Protein content of wild-type human HCT116 colon carcinoma cells at early passage (1 to 394 of 6706)

HCT116 is a near-diploid human colorectal carcinoma cell line. These unedited cells served as the parental reference for a clone with CRISPR-induced mutations in the essential nuclear pore gene NUP58.

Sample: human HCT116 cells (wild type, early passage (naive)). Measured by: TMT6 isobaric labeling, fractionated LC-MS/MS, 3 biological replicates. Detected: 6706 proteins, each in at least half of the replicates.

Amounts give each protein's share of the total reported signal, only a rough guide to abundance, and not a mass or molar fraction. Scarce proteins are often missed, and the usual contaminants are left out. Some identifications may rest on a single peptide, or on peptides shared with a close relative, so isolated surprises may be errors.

AHNAK: 0.61%; PLEC: 0.55%; DYNC1H1: 0.33%; PRKDC: 0.33%; MKI67: 0.3%; KRT8: 0.3%; FASN: 0.29%; EEF2: 0.27%.
MYH9: 0.27%; HSPD1: 0.26%; PKM: 0.25%; NCL: 0.25%; TPR: 0.24%; DSP: 0.24%; FLNA: 0.23%; ENO1: 0.23%.
HSP90B1: 0.22%; SPTAN1: 0.22%; LRPPRC: 0.2%; HSPA8: 0.2%; HNRNPM: 0.19%; EZR: 0.19%; FLNB: 0.18%; GCN1: 0.18%.
IQGAP1: 0.18%; HSPA5: 0.18%; KRT18: 0.17%; GAPDH: 0.17%; LMNA: 0.17%; ANXA1: 0.16%; SNRNP200: 0.16%; SPTBN1: 0.16%.
STIP1: 0.16%; PRPF8: 0.16%; AKAP12: 0.16%; VCL: 0.16%; MAP4: 0.16%; HSPA9: 0.15%; CCT5: 0.15%; EPRS1: 0.15%.
HSP90AA1: 0.15%; CLTC: 0.15%; CCT8: 0.15%; H4C1: 0.15%; HNRNPU: 0.15%; CCT2: 0.14%; ACTN4: 0.14%; SFPQ: 0.14%.
P4HB: 0.14%; XRCC6: 0.14%; HSPA4: 0.14%; PARP1: 0.14%; LMNB1: 0.14%; NUMA1: 0.14%; ACLY: 0.13%; ATP5F1A: 0.13%.
ANXA2: 0.13%; HNRNPC: 0.13%; EIF3A: 0.13%; MACF1: 0.13%; PDIA4: 0.13%; KTN1: 0.12%; EIF4G1: 0.12%; MYOF: 0.12%.
AARS1: 0.12%; TKT: 0.12%; DDX46: 0.12%; PGK1: 0.12%; EEF1A1: 0.12%; TLN1: 0.12%; XRCC5: 0.12%; RPL5: 0.12%.
KRT19: 0.12%; YWHAE: 0.11%; HDLBP: 0.11%; CCT3: 0.11%; DDX21: 0.11%; PPIA: 0.11%; RANBP2: 0.11%; RRBP1: 0.11%.
HSP90AB1: 0.11%; DHX9: 0.11%; SUPT16H: 0.11%; SMC1A: 0.11%; NPM1: 0.11%; CCT7: 0.1%; HNRNPA2B1: 0.1%; SMC2: 0.1%.
LDHA: 0.1%; PSMD2: 0.1%; CCT4: 0.1%; NONO: 0.1%; CKAP5: 0.1%; SYNCRIP: 0.1%; ILF3: 0.1%; MCM7: 0.1%.
CCT6A: 0.097%; TRIM28: 0.096%; EIF5B: 0.096%; ALDOA: 0.095%; FAT1: 0.095%; UBR4: 0.094%; LMNB2: 0.093%; HYOU1: 0.093%.
SF3B1: 0.093%; IARS1: 0.093%; HSPH1: 0.093%; TRAP1: 0.093%; LDHB: 0.092%; VCP: 0.092%; PYGL: 0.092%; SF3B2: 0.092%.
MCM4: 0.092%; SND1: 0.091%; MTHFD1: 0.091%; COPA: 0.091%; UBA1: 0.09%; HNRNPK: 0.09%; PDCD6IP: 0.09%; HNRNPR: 0.09%.
PHB2: 0.088%; MYH10: 0.088%; PDIA3: 0.087%; CANX: 0.087%; NUDC: 0.087%; TOP1: 0.087%; EFTUD2: 0.086%; SSB: 0.086%.
CKAP4: 0.086%; RUVBL2: 0.086%; GANAB: 0.086%; MDN1: 0.085%; CAD: 0.085%; FLNC: 0.084%; FKBP4: 0.084%; PA2G4: 0.084%.
RPN1: 0.084%; IDE: 0.084%; YARS1: 0.084%; PDCD11: 0.083%; CSE1L: 0.083%; GOLGB1: 0.083%; DDX5: 0.083%; CHD4: 0.083%.
RPS3: 0.083%; MTREX: 0.082%; MCM6: 0.082%; SERBP1: 0.082%; RPL3: 0.082%; TCP1: 0.082%; DDB1: 0.082%; MCM5: 0.081%.
MCM3: 0.081%; ANXA3: 0.081%; SMC3: 0.081%; RPL13A: 0.081%; ABCE1: 0.081%; USO1: 0.08%; ANXA6: 0.08%; LARS1: 0.08%.
AHCY: 0.079%; DST: 0.079%; SMC4: 0.079%; RPL4: 0.078%; PSMD3: 0.078%; NAT10: 0.078%; MCM2: 0.078%; EIF3B: 0.077%.
HADHA: 0.077%; PPIB: 0.077%; LTA4H: 0.077%; NAA15: 0.077%; IMMT: 0.076%; TMPO: 0.076%; HEATR1: 0.076%; PSMC2: 0.076%.
RPS3A: 0.075%; GTF2I: 0.075%; TCOF1: 0.075%; RARS1: 0.075%; MDH1: 0.075%; CAP1: 0.075%; EIF4G2: 0.075%; RPL6: 0.075%.
KIF5B: 0.074%; LONP1: 0.074%; NPEPPS: 0.074%; RPS4X: 0.074%; POLR2A: 0.074%; ITGB4: 0.073%; EIF4A3: 0.073%; HNRNPUL2: 0.073%.
KPNB1: 0.073%; MSN: 0.073%; PSMD1: 0.072%; SEPTIN9: 0.072%; GART: 0.072%; ATIC: 0.071%; TJP1: 0.071%; RAN: 0.07%.
SMCHD1: 0.07%; TFRC: 0.07%; MYO1C: 0.069%; BZW1: 0.069%; ANXA5: 0.069%; WDR1: 0.069%; DDX3X: 0.069%; ACACA: 0.069%.
PGD: 0.069%; RPS2: 0.069%; PFN1: 0.068%; EIF4B: 0.068%; DIAPH1: 0.068%; ATP5B: 0.068%, detected in 2 of 3; EEF1G: 0.068%; DNAJC7: 0.067%.
GEMIN5: 0.067%; TARS1: 0.067%; ACTN1: 0.067%; IMPDH2: 0.067%; RPL10: 0.067%; RPL7: 0.067%; HECTD1: 0.066%; CTTN: 0.066%.
CKB: 0.066%; MDH2: 0.065%; GMPS: 0.065%; CALR: 0.065%; HSPA1B: 0.065%; EXOSC10: 0.065%; RPLP0: 0.065%; MVP: 0.064%.
SMARCA5: 0.064%; RPA1: 0.064%; TPI1: 0.064%; NUP205: 0.064%; HNRNPA1: 0.064%; MYO6: 0.064%; CACYBP: 0.064%; NUP98: 0.063%.
EIF3L: 0.063%; THRAP3: 0.063%; ADAR: 0.063%; BAZ1B: 0.063%; CNOT1: 0.063%; KARS1: 0.063%; SSFA2: 0.063%; CTNNA1: 0.062%.
COPB1: 0.062%; CAND1: 0.062%; YWHAZ: 0.062%; LRBA: 0.062%; TOP2A: 0.062%; ZNF638: 0.062%; RACK1: 0.062%; EPPK1: 0.062%.
DCTN1: 0.062%; DDX18: 0.062%; SHMT2: 0.062%; PUM3: 0.062%; VARS1: 0.061%; GOT2: 0.061%; DNMT1: 0.061%; PAICS: 0.061%.
UPF1: 0.061%; AP3B1: 0.061%; HNRNPD: 0.061%; PSMC4: 0.061%; RDX: 0.061%; USP5: 0.061%; USP7: 0.06%; SON: 0.06%.
PABPC1: 0.06%; UBTF: 0.06%; RUVBL1: 0.06%; NUP93: 0.06%; UGGT1: 0.06%; ATP1A1: 0.06%; TCERG1: 0.06%; PGAM1: 0.06%.
VDAC1: 0.059%; ABCF2: 0.059%; GNL3: 0.059%; PFKP: 0.059%; PSMC5: 0.059%; EEA1: 0.059%; SRRM2: 0.058%; ST13: 0.058%.
PRRC2C: 0.058%; CDC5L: 0.058%; CSDE1: 0.058%; PDS5A: 0.058%; SF3A1: 0.058%; ARCN1: 0.058%; CAPN1: 0.058%; NSF: 0.058%.
RPL23A: 0.058%; PRPF40A: 0.058%; TUFM: 0.058%; TALDO1: 0.058%; PSMC3: 0.057%; IPO5: 0.057%; CPOX: 0.057%; NUP210: 0.057%.
ITPR3: 0.057%; RRP12: 0.057%; DHX30: 0.057%; FARSB: 0.057%; BZW2: 0.056%; NOP2: 0.056%; HNRNPF: 0.056%; CDC37: 0.056%.
EPB41L2: 0.056%; ASNS: 0.056%; RIF1: 0.055%; DHX15: 0.055%; PCNA: 0.055%; MATR3: 0.055%; MTHFD1L: 0.055%; POLR2B: 0.055%.
PRPF6: 0.055%; NOP14: 0.055%; CTNND1: 0.055%; SSRP1: 0.055%; TRIP12: 0.055%; EIF4A1: 0.055%; HSD17B4: 0.054%; SRP68: 0.054%.
RPL8: 0.054%; MYBBP1A: 0.054%; RPS6: 0.054%; RPS7: 0.054%; SLC3A2: 0.054%; MARS1: 0.054%; NOP56: 0.054%; PSMC1: 0.053%.
NOLC1: 0.053%; MYH14: 0.053%; DDX1: 0.053%; GPD2: 0.053%; RPS16: 0.053%; SERPINH1: 0.053%; ARHGDIA: 0.053%; NOP58: 0.053%.
HSPA4L: 0.053%; GLUD1: 0.052%; TRIM25: 0.052%; SEC23IP: 0.052%; MSH6: 0.052%; PSMD11: 0.052%; KHSRP: 0.052%; RPL9: 0.052%.
AHCTF1: 0.052%; ATP2A2: 0.052%; COPB2: 0.052%; FSCN1: 0.052%; UTP20: 0.052%; PPM1G: 0.052%; SET: 0.052%; RPS18: 0.051%.
PRDX6: 0.051%; SRP72: 0.051%; ROCK1: 0.051%; G6PD: 0.051%; TP53BP1: 0.051%; HMGB1: 0.051%; STRAP: 0.051%; LETM1: 0.051%.
RPS13: 0.051%; SRSF1: 0.051%; DNAJA1: 0.051%; MYO1B: 0.051%; TOMM70: 0.051%; RPL13: 0.051%; PDIA6: 0.051%; SART3: 0.05%.
RNF20: 0.05%; HDGF: 0.05%; NARS: 0.05%; XPO1: 0.05%; SF3B3: 0.05%; UNC45A: 0.05%; AHSA1: 0.05%; PHB1: 0.05%.
RPS9: 0.05%; PGM1: 0.05%; PSMA4: 0.05%; PUF60: 0.05%; HNRNPH1: 0.049%; RPL14: 0.049%; NME1: 0.049%; UGP2: 0.049%.
ATXN2L: 0.049%; RANGAP1: 0.049%.

Alongside the usual abundant chaperones, glycolytic enzymes and cytoskeletal proteins, keratins 8 and 18, desmoplakin and ezrin rank high, reflecting the epithelial origin of the line. Ki-67 is among the top proteins, in keeping with a fast-growing tumour line.